Protein abundance in wild-type Pseudomonas aeruginosa at early stationary phase [1-232 of 2794]

Wild-type Pseudomonas aeruginosa PA14 was grown in LB broth to early stationary phase, and whole-cell lysates were analysed by label-free data-independent mass spectrometry. Proteins were identified against the PAO1 reference proteome, so proteins found only in PA14 are not detected.

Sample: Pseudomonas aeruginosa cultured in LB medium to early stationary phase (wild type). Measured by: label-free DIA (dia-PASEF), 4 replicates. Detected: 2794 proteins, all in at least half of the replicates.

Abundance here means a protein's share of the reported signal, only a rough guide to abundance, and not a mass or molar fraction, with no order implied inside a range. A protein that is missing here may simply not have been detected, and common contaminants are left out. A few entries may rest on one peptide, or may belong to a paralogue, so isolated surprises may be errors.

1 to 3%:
acpP1 (Acyl carrier protein 1); rplV (Large ribosomal subunit protein uL22); rpmH (Large ribosomal subunit protein bL34); rpsJ (Small ribosomal subunit protein uS10).

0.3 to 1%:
aceE (Pyruvate dehydrogenase E1 component); arcA (Arginine deiminase); davT (5-aminovalerate aminotransferase DavT); dnaK (Chaperone protein DnaK); etfB (Electron transfer flavoprotein subunit beta); fusA (Elongation factor G 1); glcB (Malate synthase G); groEL (Chaperonin GroEL); hupB (DNA-binding protein HU-beta); lptF (Lipotoxon F, LptF); oprI (Major outer membrane lipoprotein); PA0588 (PrkA AAA domain-containing protein); PA0962 (Probable dna-binding stress protein); PA3529 (Alkyl hydroperoxide reductase C); PA3691 (DUF4398 domain-containing protein); PA4492 (DUF2135 domain-containing protein); PA4739 (BON domain-containing protein); phzD1/phzD2 (Phenazine biosynthesis protein PhzD1); pqsD (Anthraniloyl-CoA anthraniloyltransferase); rplB (Large ribosomal subunit protein uL2); rplJ (Large ribosomal subunit protein uL10); rplK (Large ribosomal subunit protein uL11); rplM (Large ribosomal subunit protein uL13); rplQ (Large ribosomal subunit protein bL17).
rplR (Large ribosomal subunit protein uL18); rplS (Large ribosomal subunit protein bL19); rpmC (Large ribosomal subunit protein uL29); rpmG (Large ribosomal subunit protein bL33); rpoA (DNA-directed RNA polymerase subunit alpha); rpoB (DNA-directed RNA polymerase subunit beta); rpoC (DNA-directed RNA polymerase subunit beta'); rpsB (Small ribosomal subunit protein uS2); rpsC (Small ribosomal subunit protein uS3); rpsD (Small ribosomal subunit protein uS4); rpsI (Small ribosomal subunit protein uS9); rpsM (Small ribosomal subunit protein uS13); rpsR (Small ribosomal subunit protein bS18); rpsT (Small ribosomal subunit protein bS20); speA (Probable short-chain dehydrogenase); sucD (Succinate--CoA ligase [ADP-forming] subunit alpha); tufA (Elongation factor Tu).

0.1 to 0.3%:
aceF (Dihydrolipoyllysine-residue acetyltransferase component of pyruvate dehydrogenase complex); acnA (Aconitate hydratase A); acnB (Aconitate hydratase B); ahcY (Adenosylhomocysteinase); arcB (Ornithine carbamoyltransferase, catabolic); arcC (Carbamate kinase); aruC (Succinylornithine transaminase/acetylornithine aminotransferase); aspS (Aspartate--tRNA(Asp/Asn) ligase); astB (N-succinylarginine dihydrolase); atoB (Acetyl-CoA acetyltransferase); atpA (ATP synthase subunit alpha); atpD (ATP synthase subunit beta); atpF (ATP synthase subunit b); atpH (ATP synthase subunit delta); bfrB (Bacterioferritin BfrB); bkdB (Lipoamide acyltransferase component of branched-chain alpha-keto acid dehydrogenase complex); carB (Carbamoyl phosphate synthase large chain); cbpD (Chitin-binding protein CbpD); clpP2 (ATP-dependent Clp protease proteolytic subunit 2); csrA (Translational regulator CsrA).
cysB (Transcriptional regulator CysB); dnaN (Beta sliding clamp); edd (Phosphogluconate dehydratase); efp (Elongation factor P); ettA (Energy-dependent translational throttle protein EttA); fabG (3-oxoacyl-[acyl-carrier-protein] reductase FabG); fahA (fumarylacetoacetase); fba (Fructose-bisphosphate aldolase); fbp (Fructose-1,6-bisphosphatase class 1); fleQ (Transcriptional regulator FleQ); fliC (B-type flagellin); frr (Ribosome-recycling factor); ftnA (Bacterial ferritin); gcvH2 (Glycine cleavage system H protein 2); gdhB (NAD-specific glutamate dehydrogenase); glmM (Phosphoglucosamine mutase); glmU (Bifunctional protein GlmU); glnK (Nitrogen regulatory protein P-II 2); glnS (Glutamine--tRNA ligase); gltA (Citrate synthase).
glyQ (Glycine--tRNA ligase alpha subunit); greA (Transcription elongation factor GreA); guaA (GMP synthase [glutamine-hydrolyzing]); gyrB (DNA gyrase subunit B); hisD (Histidinol dehydrogenase); htpG (Chaperone protein HtpG); ilvC (Ketol-acid reductoisomerase (NADP(+))); ilvE (Branched-chain-amino-acid aminotransferase); infC (Translation initiation factor IF-3); katA (Catalase A); liuA (Isovaleryl-CoA dehydrogenase, mitochondrial); liuC (3-methylglutaconyl-CoA hydratase); liuD (Methylcrotonyl-CoA carboxylase, alpha-subunit (Biotin-containing)); lpdG (Dihydrolipoyl dehydrogenase); lysS (Lysine--tRNA ligase); maiA (Maleylacetoacetate isomerase); metK (S-adenosylmethionine synthase); mexB (Multidrug resistance protein MexB); minE (Cell division topological specificity factor); moaB2 (Molybdenum cofactor biosynthesis protein B).
mvaT (MvaT); ndk (Nucleoside diphosphate kinase); nqrD (Na(+)-translocating NADH-quinone reductase subunit D); nrdA (Ribonucleoside-diphosphate reductase); nuoF (NADH-quinone oxidoreductase subunit F); nuoG (NADH-quinone oxidoreductase subunit G); nusA (Transcription termination/antitermination protein NusA); nusG (Transcription termination/antitermination protein NusG); oprD (Porin D); oprF (Outer membrane porin F); oprG (Outer membrane protein OprG); PA0387 (dITP/XTP pyrophosphatase); PA0423 (UPF0312 protein PA0423); PA0459 (Probable ClpA/B protease ATP binding subunit); PA0745 (Probable enoyl-CoA hydratase/isomerase); PA0856 (DUF2059 domain-containing protein); PA0935 (NTP pyrophosphohydrolase MazG-like domain-containing protein); PA1159 (Probable cold-shock protein); PA1440 (YecA family protein); PA1521 (Guanine deaminase).
PA1533 (Nucleoid-associated protein PA1533); PA1688 (Uncharacterized protein); PA1746 (Macro domain-containing protein); PA2575 (Nitroreductase domain-containing protein); PA3001 (Glyceraldehyde-3-phosphate dehydrogenase); PA3208 (Putative NAD(P)H nitroreductase); PA3309 (UspA domain-containing protein); PA3328 (Probable FAD-dependent monooxygenase); PA3332 (Uncharacterized PhzA/B-like protein PA3332); PA3347 (STAS domain-containing protein); PA3726 (YaeQ family protein); PA3822 (Sec translocon accessory complex subunit YajC); PA3940 (Probable DNA binding protein); PA4130 (Probable sulfite or nitrite reductase); PA4199 (Probable acyl-CoA dehydrogenase); PA4352 (UspA domain-containing protein); PA4431 (Ubiquinol-cytochrome c reductase iron-sulfur subunit); PA4453 (Toluene tolerance protein); PA4576 (endopeptidase La); PA4738 (UPF0337 protein PA4738).
PA4842 (DUF2333 family protein); PA4880 (Bacterioferritin); PA5339 (RidA family protein); PA5475 (Acetyltransferase PA5475); pdxJ (Pyridoxine 5'-phosphate synthase); phaF (Polyhydroxyalkanoate synthesis protein PhaF); pheT (Phenylalanine--tRNA ligase beta subunit); phhA (Phenylalanine-4-hydroxylase); phhC (Aromatic-amino-acid aminotransferase); phzB1 (Phenazine biosynthesis protein PhzB1); phzC1 (Phospho-2-dehydro-3-deoxyheptonate aldolase); phzM (Phenazine-1-carboxylate N-methyltransferase); pmpR (Transcriptional regulatory protein PmpR); ppk2 (GDP-polyphosphate phosphotransferase); ppsA (Phosphoenolpyruvate synthase); pqsB (2-heptyl-4(1H)-quinolone synthase subunit PqsB); pqsC (2-heptyl-4(1H)-quinolone synthase subunit PqsC); prfC (Peptide chain release factor 3); proB (Glutamate 5-kinase); prs (Ribose-phosphate pyrophosphokinase).
putA (Bifunctional protein PutA); pykA (Pyruvate kinase); rmlB (dTDP-glucose 4,6-dehydratase); rmlC (dTDP-4-dehydrorhamnose 3,5-epimerase); rne (Ribonuclease E); rplA (Large ribosomal subunit protein uL1); rplC (Large ribosomal subunit protein uL3); rplD (Large ribosomal subunit protein uL4); rplE (Large ribosomal subunit protein uL5); rplF (Large ribosomal subunit protein uL6); rplN (Large ribosomal subunit protein uL14); rplO (Large ribosomal subunit protein uL15); rplP (Large ribosomal subunit protein uL16); rplT (Large ribosomal subunit protein bL20); rplU (Large ribosomal subunit protein bL21); rplW (Large ribosomal subunit protein uL23); rpmB (Large ribosomal subunit protein bL28); rpmD (Large ribosomal subunit protein uL30); rpmE (Large ribosomal subunit protein bL31); rpoD (RNA polymerase sigma factor RpoD).
rpsA (Small ribosomal subunit protein bS1); rpsE (Small ribosomal subunit protein uS5); rpsG (Small ribosomal subunit protein uS7); rpsH (Small ribosomal subunit protein uS8); rpsL (Small ribosomal subunit protein uS12); rpsN (Small ribosomal subunit protein uS14); rpsP (Small ribosomal subunit protein bS16); rpsU (Small ribosomal subunit protein bS21); sdhA (Succinate dehydrogenase flavoprotein subunit); sdhB (Succinate dehydrogenase iron-sulfur subunit); serA (D-3-phosphoglycerate dehydrogenase); serS (Serine--tRNA ligase); speC (ornithine decarboxylase); sspB (Stringent starvation protein B); sthA (Soluble pyridine nucleotide transhydrogenase); sucA (oxoglutarate dehydrogenase (succinyl-transferring)); sucC (Succinate--CoA ligase [ADP-forming] subunit beta); suhB (Nus factor SuhB); tig (Trigger factor); tmk (Thymidylate kinase).
tolQ (Tol-Pal system protein TolQ); trxA (Thioredoxin); tsf (Elongation factor Ts); upp (Uracil phosphoribosyltransferase).

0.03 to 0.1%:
ackA (Acetate kinase); apeB (Probable M18 family aminopeptidase 2); ccoO2 (Cytochrome c oxidase, cbb3-type, CcoO subunit); gloA1 (Lactoylglutathione lyase); gltX (Glutamate--tRNA ligase); guaB (Inosine-5'-monophosphate dehydrogenase); gyrA (DNA gyrase subunit A); hslV (ATP-dependent protease subunit HslV); icd (Isocitrate dehydrogenase); murD (UDP-N-acetylmuramoylalanine--D-glutamate ligase); PA0399 (cysteine synthase); PA1011 (Outer membrane protein assembly factor BamC); PA2331 (Carboxymuconolactone decarboxylase-like domain-containing protein); PA2883 (DUF2897 family protein); PA3202 (YCII-related domain-containing protein).
PA3450 (Probable antioxidant protein); PA4395 (Cyclic di-GMP-binding protein PA4395); PA4960 (Phosphoserine phosphatase); ppa (Inorganic pyrophosphatase); rpmA (Large ribosomal subunit protein bL27); rpmF (Large ribosomal subunit protein bL32); rpsK (Small ribosomal subunit protein uS11); tktA (Transketolase).

Ribosomal proteins, acyl carrier protein and elongation factor Tu head the list. Quorum-sensing-controlled products such as the phenazine enzyme PhzD and the quinolone-synthesis enzyme PqsD also rank high, as does arginine deiminase, in keeping with a dense stationary-phase culture.